**Drosophila melanogaster Pli, Protein pellino [O77237]**

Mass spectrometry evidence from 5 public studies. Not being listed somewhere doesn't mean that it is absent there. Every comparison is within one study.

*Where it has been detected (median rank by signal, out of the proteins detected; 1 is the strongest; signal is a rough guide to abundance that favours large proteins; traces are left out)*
• prepupa — no. 790 of 6900 (1 study)
• head — no. 3000 of 5300 (3 studies, 2300 to 3300)

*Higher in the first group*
• 0 h RPF vs -4 h RPF [midguts of w1118 Drosophila melanogaster animals]: 1.9-fold (n=4)